Title: D1 – Chromosomal protein D1, Drosophila melanogaster

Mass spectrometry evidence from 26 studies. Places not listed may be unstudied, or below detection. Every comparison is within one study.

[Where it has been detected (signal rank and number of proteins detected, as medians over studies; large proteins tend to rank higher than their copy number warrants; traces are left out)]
testis  rank 530 of 5700 (1 study)
head  rank 590 of 4600 (4 studies, 120 to 930)
S2 cells (Drosophila melanogaster with Cricket paralysis virus)  rank 630 of 1400 (1 study)
S2 cells  rank 640 of 1400 (1 study)
midgut  rank 1100 of 2400 (1 study)
embryo  rank 980 of 1600 (1 study)
female reproductive tract  rank 1000 of 1700 (1 study)
male accessory gland  rank 1000 of 1500 (1 study)
larva  rank 2000 of 5100 (2 studies, 1900 to 2000)
prepupa  rank 2500 of 6900 (1 study)
whole body  rank 1700 of 3100 (3 studies, 1300 to 2000)
S2R+ cells  rank 2200 of 4200 (1 study)

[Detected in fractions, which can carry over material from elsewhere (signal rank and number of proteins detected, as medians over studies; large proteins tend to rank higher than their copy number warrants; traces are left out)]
ovarian somatic cells, chromatin  rank 34 of 690 (1 study)
embryo, nucleus  rank 110 of 3600 (1 study)
Kc167 cells, nucleus  rank 110 of 3600 (1 study)
L2-4 cells, final pellet  rank 200 of 3300 (1 study)
L2-4 cells, chromatin  rank 500 of 3400 (1 study)
brain, mitochondria  rank 460 of 2000 (1 study)
L2-4 cells, soluble nuclear extract  rank 840 of 3800 (1 study)
S2 cells, lipid droplets  rank 1000 of 4100 (1 study)

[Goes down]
dissected guts of adult female Drosophila melanogaster; P. entomophila infection (16 h) vs uninfected: 1.5x (n=5)

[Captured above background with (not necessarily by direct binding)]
NeutrAvidin pull-downs of biotinylated proteins from fat body of Drosophila melanogaster larvae 6 h after wing imaginal disc ablation; cytosolic V5-TurboID vs lacZ without TurboID: quantified only in cytosolic V5-TurboID (n=3)
DNA pull-downs of in vitro assembled chromatin from Drosophila melanogaster embryo extract incubated with adult head nuclear extract; meta-loop anchor L24_A28 DNA vs control DNA pull-down: 2.4x (n=3)
anti-FLAG pull-downs from Drosophila melanogaster OSCs expressing Shu-FLAG vs anti-FLAG pull-downs from Drosophila melanogaster OSCs expressing luciferase-FLAG; Shu-FLAG pull-down vs luciferase-FLAG pull-down: quantified only in Shu-FLAG (n=3)
anti-GFP pull-downs from ovaries of adult Drosophila melanogaster; GFP-D1 pull-down vs NLS-GFP control pull-down: quantified only in GFP-D1 (n=3)

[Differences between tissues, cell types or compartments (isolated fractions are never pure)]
Drosophila melanogaster; jump muscle vs flight muscle: 2x higher (n=2)